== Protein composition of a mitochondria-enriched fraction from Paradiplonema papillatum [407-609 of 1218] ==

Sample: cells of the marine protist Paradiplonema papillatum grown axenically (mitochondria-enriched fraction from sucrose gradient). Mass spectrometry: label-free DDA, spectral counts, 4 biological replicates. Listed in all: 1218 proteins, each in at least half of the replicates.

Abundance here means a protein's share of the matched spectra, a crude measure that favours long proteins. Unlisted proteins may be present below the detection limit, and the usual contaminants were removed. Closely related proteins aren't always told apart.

- hypothetical protein (DIPPA_18486.mRNA.1)  0.069%
- hypothetical protein (DIPPA_12342.mRNA.1)  0.069%
- DIPPA_21649.mRNA.1  0.069%
- DIPPA_15416.mRNA.1  0.069%
- hypothetical protein conserved (DIPPA_33467.mRNA.1)  0.068%
- DIPPA_11061.mRNA.1  0.068%
- Sex-lethal homolog (DIPPA_16114.mRNA.1)  0.068%, found in 3 of 4
- Uracil phosphoribosyltransferase (DIPPA_10523.mRNA.1)  0.068%
- Tauropine dehydrogenase (DIPPA_27292.mRNA.1)  0.068%
- Malate dehydrogenase (DIPPA_28118.mRNA.1)  0.068%
- DIPPA_23460.mRNA.1  0.068%
- 3-hydroxybutyryl-CoA dehydratase-like protein mitochondrial (DIPPA_23484.mRNA.1)  0.068%
- DNA topoisomerase 1 (DIPPA_05562.mRNA.1)  0.068%
- DIPPA_23334.mRNA.1  0.068%
- DNA polymerase I PolI-dipl (PolIBCD ) (DIPPA_22214.mRNA.1)  0.068%
- hypothetical protein (DIPPA_24372.mRNA.1)  0.068%, found in 3 of 4
- Long-chain-fatty-acid--CoA ligase (DIPPA_19333.mRNA.1)  0.066%
- DIPPA_09698.mRNA.1  0.066%
- DIPPA_27160.mRNA.1  0.065%
- GTP-binding nuclear protein spi1 (DIPPA_28055.mRNA.1)  0.065%
- Carnitine O-acetyltransferase mitochondrial (DIPPA_12542.mRNA.1)  0.065%
- hypothetical protein (DIPPA_30886.mRNA.1)  0.065%
- Translocon-associated protein subunit alpha (DIPPA_13038.mRNA.1)  0.065%, found in 3 of 4
- Polypyrimidine tract-binding protein homolog 3 (DIPPA_20017.mRNA.1)  0.065%
- mRNA export factor elf1 (DIPPA_03543.mRNA.1)  0.065%, found in 3 of 4
- Endochitinase 46 (DIPPA_13981.mRNA.1)  0.065%
- Cytochrome c1 heme protein (DIPPA_15816.mRNA.1)  0.065%
- DIPPA_27862.mRNA.1  0.064%
- Uncharacterized serine carboxypeptidase F41C3.5 (DIPPA_31666.mRNA.1)  0.064%
- Thioredoxin (DIPPA_27502.mRNA.1)  0.064%
- Putative leucine-rich repeat-containing protein DDB_G0290503 (DIPPA_05073.mRNA.1)  0.064%
- Nucleolar protein 58 (DIPPA_09002.mRNA.1)  0.063%
- putative structural maintenance of chromosome (SMC) family protein (DIPPA_13136.mRNA.1)  0.063%
- DIPPA_12040.mRNA.1  0.063%
- Multiprotein-bridging factor 1b (DIPPA_11999.mRNA.1)  0.063%
- Methylmalonyl-CoA epimerase mitochondrial (DIPPA_13182.mRNA.1)  0.063%
- hypothetical protein DQ04_01271170 (DIPPA_24731.mRNA.1)  0.063%
- DIPPA_03805.mRNA.1  0.063%
- Cytochrome b2 mitochondrial (DIPPA_19599.mRNA.1)  0.063%, found in 3 of 4
- cAMP-dependent protein kinase regulatory subunit (DIPPA_01093.mRNA.1)  0.062%
- hypothetical protein (DIPPA_19348.mRNA.1)  0.062%
- calmodulin-like protein containing EF hand domain (DIPPA_05209.mRNA.1)  0.062%
- hypothetical protein (DIPPA_35656.mRNA.1)  0.062%
- hypothetical protein (DIPPA_19689.mRNA.1)  0.061%
- Dihydrolipoyllysine-residue succinyltransferase component of 2-oxoglutarate dehydrogenase complex, mitochondrial (DIPPA_17068.mRNA.1)  0.061%
- Aromatic amino acid aminotransferase DDB_G0287711 (DIPPA_04517.mRNA.1)  0.061%
- hypothetical protein (DIPPA_04008.mRNA.1)  0.061%
- DIPPA_08310.mRNA.1  0.061%, found in 3 of 4
- threonine 3-dehydrogenase (DIPPA_11409.mRNA.1)  0.061%
- hypothetical protein (DIPPA_30384.mRNA.1)  0.061%
- hypothetical protein (DIPPA_12075.mRNA.1)  0.061%
- DIPPA_23476.mRNA.1  0.061%
- hypothetical protein (DIPPA_05916.mRNA.1)  0.061%
- Gamma carbonic anhydrase 1 mitochondrial (DIPPA_16193.mRNA.1)  0.061%, found in 3 of 4
- DIPPA_01757.mRNA.1  0.061%
- hypothetical protein (DIPPA_15019.mRNA.1)  0.061%
- Putative pterin-4-alpha-carbinolamine dehydratase (DIPPA_27906.mRNA.1)  0.061%
- hypothetical protein (DIPPA_28952.mRNA.1)  0.059%, found in 3 of 4
- hypothetical protein (DIPPA_22360.mRNA.1)  0.059%
- 2-oxoisovalerate dehydrogenase subunit beta (DIPPA_08195.mRNA.1)  0.059%
- DIPPA_03325.mRNA.1  0.059%
- DIPPA_11095.mRNA.1  0.059%
- hypothetical protein (DIPPA_08822.mRNA.1)  0.058%
- Casein kinase I (DIPPA_00833.mRNA.1)  0.058%
- hypothetical protein (DIPPA_16504.mRNA.1)  0.058%
- Peptidyl-prolyl cis-trans isomerase B (DIPPA_12992.mRNA.1)  0.058%
- conserved hypothetical protein (DIPPA_02911.mRNA.1)  0.058%
- Gim5A protein (DIPPA_12545.mRNA.1)  0.058%
- Calreticulin (DIPPA_34779.mRNA.1)  0.058%, found in 3 of 4
- DIPPA_08794.mRNA.1  0.058%
- hypothetical protein (DIPPA_27291.mRNA.1)  0.058%
- hypothetical protein (DIPPA_14988.mRNA.1)  0.058%
- hypothetical protein TraAM80_06864 (DIPPA_05558.mRNA.1)  0.058%
- Molybdenum cofactor biosynthesis protein 1 (DIPPA_34031.mRNA.1)  0.058%
- DIPPA_05599.mRNA.1  0.058%
- hypothetical protein (DIPPA_30383.mRNA.1)  0.058%, found in 3 of 4
- glycosomal membrane protein putative (DIPPA_28608.mRNA.1)  0.056%
- #MITO 0 #PFAM 4 x PF01607.19 CBM_14 Chitin binding Peritrophin-A domain #BLASTP_UNIREF90 - (TR41761__c0_g1_i1__m.5175)  0.056%
- Cold shock domain-containing protein 4 (DIPPA_23265.mRNA.1)  0.056%
- DIPPA_01433.mRNA.1  0.056%
- Phosphoenolpyruvate phosphomutase (DIPPA_32739.mRNA.1)  0.056%
- hypothetical protein (DIPPA_28015.mRNA.1)  0.056%
- Stress-induced-phosphoprotein 1 (DIPPA_02112.mRNA.1)  0.056%, found in 3 of 4
- DIPPA_04817.mRNA.1  0.056%
- TR129190__c0_g1_i1__m.31034  0.056%, found in 3 of 4
- calmodulin-like protein containing EF hand domain (DIPPA_33891.mRNA.1)  0.055%
- DIPPA_08156.mRNA.1  0.055%
- DIPPA_24115.mRNA.1  0.055%
- hypothetical protein (DIPPA_02819.mRNA.1)  0.055%
- Cysteine proteinase (DIPPA_30245.mRNA.1)  0.055%
- hypothetical protein (DIPPA_08085.mRNA.1)  0.055%, found in 3 of 4
- Acetolactate synthase, mitochondrial (DIPPA_35005.mRNA.1)  0.055%
- Aldehyde dehydrogenase family 2 member B4 mitochondrial (DIPPA_01856.mRNA.1)  0.054%
- calmodulin-like protein containing EF hand domain (DIPPA_35274.mRNA.1)  0.053%
- hypothetical protein (DIPPA_70163.mRNA.1)  0.053%
- Asparagine synthetase [glutamine-hydrolyzing] 1 (DIPPA_33283.mRNA.1)  0.053%, found in 3 of 4
- Paramyosin (DIPPA_11636.mRNA.1)  0.053%
- DIPPA_31010.mRNA.1  0.053%
- Dihydropteridine reductase (DIPPA_11366.mRNA.1)  0.053%
- Fumarate hydratase class I aerobic (DIPPA_35442.mRNA.1)  0.053%
- Lipase (DIPPA_31628.mRNA.1)  0.053%
- hypothetical protein (DIPPA_01497.mRNA.1)  0.052%
- Beta-galactosidase 8 (DIPPA_29274.mRNA.1)  0.052%
- Tubulin alpha chain (DIPPA_03783.mRNA.1)  0.052%
- L-lactate dehydrogenase (DIPPA_21767.mRNA.1)  0.052%
- DNA-binding protein HEXBP (DIPPA_27716.mRNA.1)  0.052%
- DIPPA_09352.mRNA.1  0.052%, found in 3 of 4
- Gut-specific cysteine proteinase (DIPPA_13397.mRNA.1)  0.052%
- hypothetical protein (DIPPA_19687.mRNA.1)  0.052%, found in 3 of 4
- DIPPA_12052.mRNA.1  0.052%
- hypothetical protein (DIPPA_23340.mRNA.1)  0.051%
- Calreticulin (DIPPA_34758.mRNA.1)  0.049%, found in 3 of 4
- Lysosomal aspartic protease (DIPPA_27139.mRNA.1)  0.049%
- LETM1 and EF-hand domain-containing protein anon-60Da mitochondrial (DIPPA_01289.mRNA.1)  0.049%
- hypothetical protein (DIPPA_11114.mRNA.1)  0.049%
- DIPPA_18866.mRNA.1  0.049%
- DIPPA_27624.mRNA.1  0.049%
- 50S ribosomal protein L7/L12 (DIPPA_21395.mRNA.1)  0.049%
- hypothetical protein (DIPPA_12115.mRNA.1)  0.049%, found in 3 of 4
- DIPPA_01916.mRNA.1  0.049%, found in 3 of 4
- Cycloartenol-C-24-methyltransferase 1 (DIPPA_33398.mRNA.1)  0.049%, found in 3 of 4
- hypothetical protein (DIPPA_00123.mRNA.1)  0.048%
- 12 kDa FK506-binding protein (DIPPA_14483.mRNA.1)  0.048%, found in 3 of 4
- Venom serine carboxypeptidase (DIPPA_16160.mRNA.1)  0.048%
- L-threonine ammonia-lyase (DIPPA_04637.mRNA.1)  0.048%, found in 3 of 4
- Fatty acid transporter protein (DIPPA_29265.mRNA.1)  0.048%
- hypothetical protein (DIPPA_14687.mRNA.1)  0.048%, found in 3 of 4
- V-type proton ATPase subunit H (DIPPA_05607.mRNA.1)  0.048%
- hypothetical protein (DIPPA_09227.mRNA.1)  0.048%
- Alpha-galactosidase (DIPPA_34581.mRNA.1)  0.048%
- DIPPA_12490.mRNA.1  0.048%
- DIPPA_35865.mRNA.1  0.048%
- hypothetical protein (DIPPA_05106.mRNA.1)  0.046%
- DIPPA_10731.mRNA.1  0.046%
- hypothetical protein (DIPPA_02932.mRNA.1)  0.046%
- Aldehyde dehydrogenase family 3 member I1 chloroplastic (DIPPA_10512.mRNA.1)  0.046%
- hypothetical protein (DIPPA_29120.mRNA.1)  0.046%
- DIPPA_17049.mRNA.1  0.046%
- DIPPA_16002.mRNA.1  0.046%
- Glycine-rich protein 2, putative (DIPPA_63332.mRNA.1)  0.046%
- Aldehyde dehydrogenase family 2 member B4 mitochondrial (DIPPA_10954.mRNA.2)  0.046%
- Ribose-phosphate pyrophosphokinase 4 (DIPPA_00913.mRNA.1)  0.046%
- hypothetical protein conserved (DIPPA_25886.mRNA.1)  0.046%
- DnaJ homolog subfamily C member 3 homolog (DIPPA_22926.mRNA.1)  0.046%, found in 3 of 4
- Heparanase-like protein 3 (DIPPA_28424.mRNA.1)  0.046%
- 40S ribosomal protein S18 (DIPPA_24880.mRNA.1)  0.045%
- 3-hydroxyacyl-CoA dehydrogenase type-2 (DIPPA_12989.mRNA.1)  0.045%
- Histone H2B.1 (DIPPA_26287.mRNA.1)  0.045%
- hypothetical protein (DIPPA_02766.mRNA.1)  0.045%
- DIPPA_05931.mRNA.1  0.045%, found in 3 of 4
- hypothetical protein (DIPPA_30847.mRNA.1)  0.045%
- DIPPA_08178.mRNA.1  0.045%
- Acyl-lipid (7-3)-desaturase chloroplastic (DIPPA_25389.mRNA.1)  0.045%, found in 3 of 4
- hypothetical protein (DIPPA_15338.mRNA.1)  0.045%
- FMN-dependent NADH-azoreductase (DIPPA_18052.mRNA.1)  0.045%, found in 3 of 4
- Catalase-peroxidase 2 (DIPPA_14071.mRNA.1)  0.045%
- glutathione-S-transferase/glutaredoxin (DIPPA_25722.mRNA.1)  0.045%
- ATP-dependent protease ATPase subunit HslU1 (DIPPA_00021.mRNA.1)  0.045%
- Cocaine esterase (DIPPA_05148.mRNA.1)  0.045%
- Methylglutaconyl-CoA hydratase mitochondrial (DIPPA_04118.mRNA.1)  0.045%
- hypothetical protein (DIPPA_16150.mRNA.1)  0.045%, found in 3 of 4
- Uncharacterized serine carboxypeptidase F13S12.6 (DIPPA_27101.mRNA.1)  0.045%
- Probable cysteine desulfurase mitochondrial (DIPPA_04960.mRNA.1)  0.044%
- Chaperone protein ClpB (DIPPA_27285.mRNA.1)  0.043%
- Dolichyl-diphosphooligosaccharide--protein glycosyltransferase subunit STT3 (DIPPA_17271.mRNA.1)  0.043%
- Protein disulfide-isomerase (DIPPA_15906.mRNA.1)  0.043%, found in 3 of 4
- DIPPA_11159.mRNA.1  0.043%
- Probable protein disulfide-isomerase A6 (DIPPA_15244.mRNA.1)  0.043%, found in 3 of 4
- DIPPA_20528.mRNA.1  0.043%
- DIPPA_11749.mRNA.1  0.043%
- hypothetical protein (DIPPA_13653.mRNA.1)  0.042%
- hypothetical protein (DIPPA_16349.mRNA.1)  0.042%
- DIPPA_08232.mRNA.1  0.042%
- DIPPA_10607.mRNA.1  0.042%, found in 3 of 4
- Macrophage infectivity potentiator (DIPPA_16593.mRNA.1)  0.042%
- Probable leucine aminopeptidase MCYG_03459 (DIPPA_01842.mRNA.1)  0.042%
- hypothetical protein (DIPPA_27632.mRNA.1)  0.042%
- DIPPA_00059.mRNA.1  0.042%
- flagellar protein essential for flagellar pocket biogenesis (DIPPA_35632.mRNA.1)  0.042%, found in 3 of 4
- Ribokinase (DIPPA_01534.mRNA.1)  0.042%
- Probable short/branched chain specific acyl-CoA dehydrogenase (DIPPA_02548.mRNA.1)  0.042%
- hypothetical protein conserved (DIPPA_07106.mRNA.1)  0.042%, found in 3 of 4
- hypothetical protein (DIPPA_20416.mRNA.1)  0.042%, found in 3 of 4
- 40S ribosomal protein S7 (DIPPA_05840.mRNA.1)  0.042%
- hypothetical protein (DIPPA_15092.mRNA.1)  0.042%
- Superoxide dismutase (DIPPA_09612.mRNA.1)  0.042%, found in 3 of 4
- Periplasmic beta-glucosidase (DIPPA_19266.mRNA.1)  0.042%
- DIPPA_09048.mRNA.1  0.042%, found in 3 of 4
- Adenylosuccinate synthetase (DIPPA_22371.mRNA.1)  0.042%
- DIPPA_28762.mRNA.1  0.041%
- hypothetical protein conserved (DIPPA_33223.mRNA.1)  0.041%
- ATP-dependent RNA helicase DBP2 (DIPPA_33414.mRNA.1)  0.04%, found in 3 of 4
- 40S ribosomal protein S19-1 (DIPPA_24815.mRNA.1)  0.04%
- Putative aldehyde dehydrogenase DhaS (DIPPA_10954.mRNA.1)  0.04%
- glycosomal membrane protein (DIPPA_22852.mRNA.1)  0.04%
- DIPPA_28393.mRNA.1  0.04%
- DIPPA_00841.mRNA.1  0.039%
- hypothetical protein conserved (DIPPA_19464.mRNA.1)  0.039%
- 13 kDa ribonucleoprotein-associated protein (DIPPA_26062.mRNA.1)  0.039%
- calmodulin-like protein containing EF hand domain (DIPPA_08975.mRNA.1)  0.039%, found in 3 of 4
- ATP-dependent protease subunit HslV (DIPPA_10368.mRNA.1)  0.039%
- DNA-binding protein HEXBP (DIPPA_27945.mRNA.1)  0.039%
- DIPPA_51590.mRNA.1  0.039%